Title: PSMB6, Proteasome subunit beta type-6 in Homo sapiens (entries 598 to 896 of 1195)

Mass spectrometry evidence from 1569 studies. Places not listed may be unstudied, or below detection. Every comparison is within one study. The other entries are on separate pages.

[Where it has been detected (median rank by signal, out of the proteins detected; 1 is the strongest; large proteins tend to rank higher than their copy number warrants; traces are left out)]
  BT40 cells [rank 1200 of 4600 (1 study)]
  WI-38 cells [rank 920 of 2500 (1 study)]
  HSMM-C3 cells [rank 1200 of 4100 (1 study)]
  MCF7 and T47D cells [rank 1600 of 7400 (1 study)]
  HFFF-TERT fibroblasts (Homo sapiens with Human betaherpesvirus 5) [rank 1500 of 7000 (2 studies, 1200 to 1900)]
  bladder cancer cell lines [rank 1300 of 4900 (1 study)]
  parietal cortex [rank 1100 of 3700 (1 study)]
  CD34+ hematopoietic stem/progenitor cells [rank 1500 of 7000 (1 study)]
  WaGa cells (Homo sapiens with Merkel cell polyomavirus) [rank 1200 of 4200 (1 study)]
  Burkitt lymphoma tumor [rank 1300 of 4900 (1 study)]
  PL45 cells [rank 920 of 2500 (1 study)]
  MOLT-16 cells [rank 1100 of 3400 (1 study)]
  occipital cortex [rank 1100 of 3800 (1 study)]
  NUGC cells [rank 880 of 2200 (1 study)]
  NLF cells [rank 1100 of 3600 (1 study)]
  HPAF-II cells [rank 970 of 2700 (3 studies, 460 to 1200)]
  intermediate monocytes [rank 1200 of 4100 (1 study)]
  U2OS cells [rank 1300 of 4800 (20 studies, middle half 540 to 1600)]
  SiHa cells [rank 710 of 1400 (1 study)]
  HEK293T cells (Homo sapiens with Human immunodeficiency virus 1) [rank 530 of 800 (1 study)]
  SET-2 cells [rank 1500 of 5900 (1 study)]
  MKN cells [rank 890 of 2200 (1 study)]
  brown adipocytes [rank 1000 of 3100 (1 study)]
  colon mucosa [rank 1200 of 3700 (4 studies, 890 to 1900)]
  A549 cells (Homo sapiens with Severe acute respiratory syndrome coronavirus 2) [rank 1200 of 4100 (4 studies, 560 to 1700)]
  C3A cells [rank 1100 of 3400 (1 study)]
  LNCaP-abl cells [rank 820 of 1900 (1 study)]
  THP-1 macrophages [rank 1200 of 4000 (10 studies, middle half 710 to 1400)]
  macrophages [rank 1200 of 3900 (1 study)]
  iPSC-derived cortical neurons [rank 1400 of 5500 (2 studies, 300 to 2500)]
  placental villi (Homo sapiens with Zika virus) [rank 1100 of 3200 (1 study)]
  1411H cells [rank 880 of 2100 (1 study)]
  seminal plasma [rank 540 of 780 (1 study)]
  HK-2 cells [rank 1300 of 4600 (2 studies, 340 to 2300)]
  valve interstitial cells [rank 1700 of 7600 (1 study)]
  blood neutrophils [rank 1200 of 3800 (9 studies, middle half 910 to 1600)]
  saliva [rank 610 of 1000 (2 studies, 530 to 690)]
  B cells [rank 850 of 2000 (1 study)]
  oral squamous cell carcinoma [rank 1300 of 4600 (1 study)]
  BT-549 cells [rank 1500 of 5900 (4 studies, 530 to 2900)]
  glioblastoma stem cells [rank 1100 of 3400 (1 study)]
  menstrual blood-derived mesenchymal stem cells [rank 690 of 1300 (1 study)]
  CD8+ T cells [rank 970 of 2500 (2 studies, 730 to 1200)]
  C-33 A cells [rank 720 of 1400 (1 study)]
  KYSE-270 cells [rank 1800 of 8300 (1 study)]
  urinary bladder [rank 770 of 1600 (1 study)]
  HMC3 cells [rank 1800 of 8100 (2 studies, 1700 to 1900)]
  heart left ventricle [rank 1300 of 4300 (4 studies, 710 to 1700)]
  CFPAC-1 cells [rank 920 of 2200 (2 studies, 670 to 1200)]
  ERα-CALUX cells [rank 1400 of 4700 (1 study)]
  skeletal muscle myotubes [rank 1200 of 3400 (2 studies, 1000 to 1300)]
  sputum [rank 1000 of 2600 (1 study)]
  ARPE-19 cells [rank 1600 of 6600 (2 studies, 480 to 2700)]
  SK-HEP-1 cells [rank 1200 of 3600 (1 study)]
  synovial fibroblasts [rank 1300 of 4100 (2 studies, 360 to 2200)]
  Mono-Mac-6 cells [rank 1500 of 6000 (1 study)]
  colorectal cancer organoids [rank 1600 of 6200 (3 studies, 430 to 3100)]
  T2 cells [rank 1400 of 4700 (1 study)]
  organotypic epidermis [rank 1600 of 6700 (1 study)]
  medulla oblongata [rank 1100 of 2900 (1 study)]
  PNT1A cells [rank 1500 of 5300 (1 study)]
  PEER cells [rank 1200 of 3400 (1 study)]
  LM3 cells [rank 1500 of 5300 (1 study)]
  cortical organoids [rank 1400 of 4800 (5 studies, 610 to 1900)]
  ALL-SIL cells [rank 1200 of 3300 (1 study)]
  urine [rank 960 of 2200 (3 studies, 940 to 1200)]
  thymus [rank 1100 of 3100 (1 study)]
  NCH82 cells [rank 1000 of 2600 (1 study)]
  SU.86.86 cells [rank 1800 of 7900 (1 study)]
  retina [rank 1300 of 4100 (2 studies, 1200 to 1400)]
  epiretinal membrane [rank 690 of 1200 (1 study)]
  myotubes [rank 1000 of 2500 (3 studies, 420 to 1100)]
  MM6 cells [rank 1600 of 5900 (1 study)]
  breast [rank 1000 of 2600 (5 studies, 420 to 1300)]
  surgical drain fluid [rank 840 of 1700 (1 study)]
  liver microtissues [rank 740 of 1300 (1 study)]
  Hs 766T cells [rank 1000 of 2400 (2 studies, 680 to 1300)]
  iPSC-derived neuronal cells [rank 1800 of 7600 (1 study)]
  PLB-985 cells [rank 1600 of 5900 (1 study)]
  LP-1 cells [rank 1900 of 8100 (1 study)]
  metastatic pancreatic ductal adenocarcinoma tumor [rank 1700 of 7000 (1 study)]
  CCRF-CEM cells [rank 1200 of 3600 (1 study)]
  pancreatic ductal adenocarcinoma xenograft (Homo sapiens with Mus musculus) [rank 1100 of 2800 (1 study)]
  midbrain organoids [rank 1400 of 4400 (2 studies, 690 to 2100)]
  peripheral blood leukemia cells [rank 1600 of 5600 (3 studies, 1500 to 1800)]
  OPM-2 cells [rank 1900 of 8100 (1 study)]
  glomeruli [rank 840 of 1600 (3 studies, 270 to 1100)]
  placental villi [rank 1200 of 3200 (1 study)]
  right atrium [rank 1500 of 5200 (2 studies, 1200 to 1900)]
  SK-N-SH cells (Homo sapiens with Severe acute respiratory syndrome coronavirus 2) [rank 1400 of 4600 (1 study)]
  mitral valve [rank 1100 of 3000 (1 study)]
  TEX cells [rank 1700 of 6800 (1 study)]
  fibroblasts (Homo sapiens with Human betaherpesvirus 5) [rank 1800 of 6900 (1 study)]
  enteroids [rank 1700 of 6300 (1 study)]
  pancreatic ductal adenocarcinoma cells [rank 810 of 1400 (1 study)]
  liver sinusoidal endothelial cells [rank 1800 of 6800 (1 study)]
  temporal cortex [rank 1500 of 4800 (2 studies, 780 to 2200)]
  P12-ICHIKAWA cells [rank 1200 of 3300 (1 study)]
  OKF6/TERT1 cells [rank 1400 of 4100 (1 study)]
  oral squamous cell carcinoma tissue [rank 880 of 1700 (1 study)]
  visceral adipose tissue [rank 1000 of 2300 (3 studies, 540 to 1400)]
  A-498 cells [rank 1600 of 5300 (2 studies, 940 to 2200)]
  amygdala [rank 900 of 1700 (1 study)]
  ME-1 cells [rank 1600 of 5800 (1 study)]
  pericytes [rank 1800 of 6500 (1 study)]
  distal colon [rank 860 of 1600 (1 study)]
  low-density neutrophils [rank 1200 of 3200 (1 study)]
  circulating osteoprogenitor cells [rank 1200 of 2900 (1 study)]
  tumor-associated macrophages [rank 1500 of 4700 (2 studies, 1300 to 1700)]
  nasal mucosa [rank 1400 of 4000 (1 study)]
  iPSC-derived retinal pigment epithelium [rank 1900 of 7600 (1 study)]
  fibroblasts (Homo sapiens with Murine respirovirus) [rank 1900 of 7300 (1 study)]
  temporal lobe [rank 1400 of 3800 (1 study)]
  tear fluid [rank 1200 of 2700 (6 studies, 890 to 1700)]
  PeTa cells [rank 1400 of 3700 (1 study)]
  KARPAS-45 cells [rank 1300 of 3400 (1 study)]
  ABC-1 cells [rank 1300 of 3300 (1 study)]
  bone marrow plasma cells [rank 1600 of 4900 (2 studies, 990 to 2200)]
  HLE-B3 cells [rank 1500 of 4600 (1 study)]
  ovarian tumor [rank 1900 of 7300 (3 studies, 970 to 2000)]
  OV231 cells [rank 1900 of 7200 (1 study)]
  MDA-MB-468 cells [rank 1700 of 5600 (5 studies, 670 to 2100)]
  peripheral blood AML blasts [rank 1700 of 5500 (1 study)]
  synovial membrane [rank 1900 of 7000 (1 study)]
  RH36 cells [rank 1500 of 4300 (1 study)]
  proximal colon [rank 900 of 1600 (1 study)]
  hepatic stellate cells [rank 1800 of 6400 (1 study)]
  cerebellum [rank 1400 of 3700 (5 studies, 610 to 1800)]
  ECRF24 cells [rank 1300 of 3300 (1 study)]
  KG-1 cells [rank 1800 of 6000 (1 study)]
  dermal microvascular endothelial cells [rank 1900 of 6700 (2 studies, 550 to 3300)]
  renal proximal tubular epithelial cells [rank 2000 of 7500 (1 study)]
  HFFF-TERT fibroblasts (Homo sapiens with Vaccinia virus) [rank 2000 of 6900 (2 studies, 1400 to 2500)]
  Tig120 fibroblasts [rank 1400 of 3500 (1 study)]
  Expi293F cells [rank 1400 of 3400 (1 study)]
  endothelial cells [rank 1500 of 4300 (1 study)]
  thyroid [rank 1000 of 1900 (3 studies, 1000 to 1300)]
  renal proximal tubular epithelial cells (Homo sapiens with BK polyomavirus) [rank 2100 of 7500 (1 study)]
  NB1 cells [rank 2200 of 8300 (2 studies, 570 to 3800)]
  BPH1 cells [rank 950 of 1600 (1 study)]
  placenta barrier model [rank 2000 of 7000 (1 study)]
  DKFZ-BT66 cells [rank 1800 of 5700 (1 study)]
  HFFF-TERT fibroblasts (Homo sapiens with human cytomegalovirus) [rank 1800 of 5800 (1 study)]
  THP-1 cells (Homo sapiens with Mycobacterium marinum) [rank 1300 of 3100 (1 study)]
  metastatic tumor [rank 1100 of 2100 (1 study)]
  SKM-1 cells [rank 1900 of 6000 (1 study)]
  HFFF-TERT fibroblasts [rank 2000 of 6900 (2 studies, 1400 to 2700)]
  AC16 cells (Homo sapiens with Severe acute respiratory syndrome coronavirus 2) [rank 1600 of 4400 (1 study)]
  prostate tumor xenograft [rank 950 of 1500 (1 study)]
  pericytes (Homo sapiens with Human immunodeficiency virus 1 with Severe acute respiratory syndrome coronavirus 2) [rank 2000 of 6500 (1 study)]
  urothelial cells [rank 2100 of 7500 (1 study)]
  colorectal tumor [rank 1600 of 4000 (5 studies, 920 to 2300)]
  KG-1a cells [rank 1900 of 6000 (1 study)]
  ovarian clear cell carcinoma cells [rank 2000 of 6100 (1 study)]
  SF188 cells [rank 1300 of 2800 (1 study)]
  BeWo b30 cells [rank 1600 of 4000 (1 study)]
  mammary epithelial and breast cancer cell lines [rank 1600 of 4300 (1 study)]
  air-liquid interface bronchial epithelial cultures (Homo sapiens with Rhinovirus C) [rank 1100 of 1900 (1 study)]
  MRC-5 cells [rank 1500 of 3600 (2 studies, 420 to 2600)]
  kidney cortex [rank 1400 of 3100 (3 studies, 370 to 2200)]
  cultured breast cell line [rank 2100 of 6900 (1 study)]
  tumor interstitial fluid [rank 1200 of 2200 (1 study)]
  low-grade serous ovarian carcinoma cell lines [rank 1900 of 5500 (1 study)]
  blood platelets [rank 1300 of 2600 (4 studies, 930 to 2700)]
  Patu-T cells [rank 1300 of 2800 (1 study)]
  urothelial cells (Homo sapiens with BK polyomavirus) [rank 2200 of 7500 (1 study)]
  oocytes [rank 1100 of 1900 (1 study)]
  white matter [rank 1500 of 3600 (3 studies, 600 to 2700)]
  mammary xenograft tumor (Homo sapiens with Mus musculus) [rank 2300 of 8100 (1 study)]
  lymph node [rank 1200 of 2000 (1 study)]
  trophectoderm stem cells [rank 1400 of 3000 (1 study)]
  podocytes [rank 1400 of 2700 (2 studies, 770 to 1900)]
  neutrophils [rank 1500 of 3100 (4 studies, 1400 to 1900)]
  BxPC-3 cells [rank 1500 of 3300 (3 studies, 920 to 1500)]
  iris [rank 1400 of 2800 (1 study)]
  stem cell-derived cardiomyocyte aggregates [rank 1700 of 4000 (1 study)]
  carotid atherosclerotic plaque [rank 1500 of 3000 (2 studies, 1000 to 1900)]
  C-28/I2 cells [rank 1600 of 3800 (1 study)]
  GAMG cells [rank 2200 of 7000 (2 studies, 1600 to 2800)]
  gastric tumor tissue immune cells [rank 1100 of 1600 (1 study)]
  monocytes [rank 1400 of 2900 (4 studies, 520 to 2500)]
  pancreatic tumor epithelium [rank 1500 of 3200 (1 study)]
  MDA-MB-231-LM2 cells [rank 2000 of 5600 (1 study)]
  pericytes (Homo sapiens with Severe acute respiratory syndrome coronavirus 2) [rank 2200 of 6500 (1 study)]
  left atrial appendage [rank 1300 of 2200 (1 study)]
  right atrial appendage [rank 1700 of 3900 (1 study)]
  appendix [rank 1200 of 2000 (1 study)]
  THP-1 macrophages (Homo sapiens with Vaccinia virus) [rank 2300 of 7200 (1 study)]
  ocular surface [rank 1100 of 1600 (1 study)]
  KMS-34 cells [rank 1900 of 4700 (1 study)]
  anus [rank 1400 of 2600 (1 study)]
  Huh7 cells (Homo sapiens with MERS coronavirus) [rank 2300 of 6900 (1 study)]
  iPSC-derived neural cells [rank 2500 of 8300 (1 study)]
  KM12 cells [rank 2100 of 5500 (2 studies, 2000 to 2200)]
  CD34+ bone marrow cells [rank 1800 of 4100 (1 study)]
  naive pluripotent stem cells [rank 1800 of 4300 (1 study)]
  OE33 cells [rank 1900 of 4600 (2 studies, 1200 to 2600)]
  chronic lymphocytic leukemia cells [rank 1700 of 3800 (3 studies, 1100 to 2300)]
  Ewing sarcoma xenograft tumors (Homo sapiens with Mus musculus) [rank 2100 of 5600 (1 study)]
  RS4;11 cells [rank 2200 of 5800 (1 study)]
  muscle-tendon tissue [rank 1600 of 3000 (1 study)]
  HFE145 cells [rank 1400 of 2400 (1 study)]
  cancer cell lines [rank 2400 of 6900 (2 studies, 1000 to 3700)]
  kidney tubular epithelial cells [rank 2800 of 9200 (1 study)]
  naive B cells [rank 1700 of 3300 (2 studies, 490 to 2800)]
  MEL202 R625G-DEG cells [rank 2600 of 7900 (1 study)]
  HBLAK cells [rank 1400 of 2400 (1 study)]
  embryoid bodies [rank 2500 of 7200 (1 study)]
  ML-2 cells [rank 2200 of 5800 (1 study)]
  acute myeloid leukemia cells [rank 1900 of 4300 (1 study)]
  NB4 cells [rank 2100 of 4900 (2 studies, 1600 to 2600)]
  diffuse intrinsic pontine glioma cells [rank 1500 of 2600 (1 study)]
  type 2 skeletal muscle fibers [rank 1300 of 1900 (1 study)]
  femoral artery [rank 1800 of 3600 (1 study)]
  N/TERT-1 keratinocytes [rank 2500 of 6900 (1 study)]
  MDA-MB-435 cells [rank 1300 of 2000 (1 study)]
  paraganglioma [rank 1800 of 3500 (1 study)]
  intracellular in epithelial cells (Pseudomonas aeruginosa with Homo sapiens) [rank 2000 of 4200 (1 study)]
  SW1710 cells [rank 1600 of 2500 (1 study)]
  PEO1 cells [rank 2500 of 6300 (1 study)]
  hippocampal graft (Homo sapiens with Mus musculus) [rank 2700 of 7600 (1 study)]
  lung microvascular endothelial cells [rank 2100 of 4600 (1 study)]
  NUGC-4 cells [rank 1500 of 2300 (1 study)]
  cervical squamous cell carcinoma cells [rank 2500 of 6300 (1 study)]
  premotor cortex [rank 1900 of 3700 (1 study)]
  monocytes (Homo sapiens with Zika virus) [rank 1700 of 2800 (1 study)]
  1BR3-hTERT cells [rank 2700 of 7400 (1 study)]
  glioblastoma primary cells [rank 1800 of 3200 (1 study)]
  carotid artery [rank 1500 of 2200 (1 study)]
  monocyte-derived dendritic cells [rank 1500 of 2100 (1 study)]
  HK-2 cells (Homo sapiens with Severe acute respiratory syndrome coronavirus 2) [rank 2100 of 4300 (1 study)]
  meibomian gland carcinoma cells [rank 2000 of 3800 (1 study)]
  MRC-5 cells (Homo sapiens with Simian adenovirus Y25 with Severe acute respiratory syndrome coronavirus 2) [rank 2500 of 5900 (1 study)]
  HEK293T cells (Homo sapiens with Severe acute respiratory syndrome coronavirus 2) [rank 2400 of 5200 (1 study)]
  ileum [rank 2000 of 3500 (1 study)]
  urothelial tumor cells [rank 2000 of 3700 (1 study)]
  A549 cells (Homo sapiens with Simian adenovirus Y25 with Severe acute respiratory syndrome coronavirus 2) [rank 2700 of 6400 (1 study)]
  tonsil [rank 2000 of 3600 (2 studies, 1400 to 2600)]
  proximal tubular epithelial cells [rank 2700 of 6400 (1 study)]
  myospheres [rank 1700 of 2500 (1 study)]
  peripheral blood mononuclear cells [rank 2600 of 5900 (5 studies, 1100 to 3300)]
  LM2 cells [rank 3000 of 7400 (1 study)]
  GP2d cells [rank 2700 of 6200 (1 study)]
  CD4+ T cells [rank 3100 of 7700 (3 studies, 1200 to 3800)]
  HEL cells [rank 2600 of 5500 (1 study)]
  SW1990 cells [rank 2900 of 7000 (1 study)]
  urothelial tumoroids [rank 2200 of 3800 (1 study)]
  NALM-6 cells [rank 3200 of 8100 (1 study)]
  lymphoblastoid cells [rank 2200 of 3600 (2 studies, 1800 to 2500)]
  osteosarcoma cells [rank 3000 of 7100 (1 study)]
  giant cell tumor of bone cells [rank 3100 of 7000 (1 study)]
  SeAx cells [rank 2300 of 3500 (1 study)]
  TIG-3 cells [rank 3200 of 6700 (1 study)]
  HCCLM3 cells [rank 3000 of 5800 (1 study)]
  Hs 578T cells [rank 3000 of 5600 (2 studies, 2700 to 3300)]
  CD8+ CAR-T cells [rank 3200 of 6400 (1 study)]
  craniopharyngioma [rank 2400 of 3600 (1 study)]
  pleura [rank 3000 of 5500 (1 study)]
  QH cells [rank 2400 of 3500 (1 study)]
  KBM-7 cells [rank 3600 of 7500 (1 study)]
  Panc 10.05 cells [rank 3000 of 5500 (1 study)]
  RC-K8 cells [rank 3700 of 7800 (1 study)]
  OCI-Ly1 cells [rank 3700 of 7900 (1 study)]
  osteoblasts [rank 3700 of 7100 (1 study)]
  K029A cells [rank 3600 of 6600 (1 study)]
  NCI-H1568 cells [rank 3800 of 7200 (1 study)]
  kidney tubulointerstitium [rank 3900 of 6800 (1 study)]
  D283 Med cells [rank 4900 of 9600 (1 study)]
  Flp-In T-REx 293 cells [rank 5100 of 8300 (1 study)]
  NCI-H929 cells [rank 5800 of 8500 (1 study)]

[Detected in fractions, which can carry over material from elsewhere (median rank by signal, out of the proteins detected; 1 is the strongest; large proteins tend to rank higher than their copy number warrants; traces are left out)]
  IMR-90 cells, soluble fraction [rank 3 of 7100 (1 study)]
  LNCaP cells, extracellular vesicles [rank 42 of 3800 (1 study)]
  AGS cells, extracellular vesicles [rank 58 of 1400 (1 study)]
  endothelial cells, extracellular vesicles [rank 51 of 1100 (1 study)]
  mesenchymal stromal cells, extracellular vesicles [rank 96 of 2200 (1 study)]
  AGS cells, extracellular vesicles (Homo sapiens with Helicobacter pylori) [rank 85 of 1600 (1 study)]
  BxPC-3 cells, culture medium [rank 120 of 2600 (1 study)]
  cingulate gyrus, sarkosyl-insoluble fraction [rank 83 of 1100 (1 study)]
  HEK293F cells, cytoplasm [rank 200 of 5700 (1 study)]
  1411H cells, culture medium [rank 82 of 990 (1 study)]
  HEK293T cells, extracellular vesicles [rank 130 of 2100 (2 studies, 130 to 140)]
  red blood cells, membrane vesicles [rank 58 of 410 (1 study)]
  COLO 205 cells, culture medium [rank 140 of 2200 (1 study)]
  SW480 cells, culture medium [rank 190 of 3700 (2 studies, 180 to 190)]
  apoptotic bodies, extracellular vesicles [rank 150 of 2200 (1 study)]
  red blood cells, membranes [rank 94 of 770 (2 studies, 52 to 140)]
  iPSC-derived cardiomyocytes, culture medium [rank 140 of 1500 (1 study)]
  HEK293F cells, cytosol [rank 190 of 2900 (1 study)]
  PC-3 cells, extracellular vesicles [rank 220 of 3600 (1 study)]
  HEK293T cells, gel filtration complex fractions [rank 150 of 1500 (1 study)]
  LS1034 cells, culture medium [rank 300 of 5700 (1 study)]
  A549 cells, culture medium [rank 220 of 2900 (2 studies, 130 to 310)]
  BLaER1 cells, chromatin [rank 300 of 4800 (1 study)]
  MDA-MB-231 cells, membranes [rank 280 of 4300 (1 study)]
  LoVo cells, culture medium [rank 200 of 2100 (1 study)]
  ASC52telo cells, extracellular vesicles [rank 270 of 3700 (1 study)]
  OMM2.5 cells, extracellular vesicles [rank 180 of 1600 (1 study)]
  IMR-90 cells, insoluble fraction [rank 400 of 7300 (1 study)]
  Brodmann area 39 cortex, sarkosyl-insoluble fraction [rank 160 of 1200 (1 study)]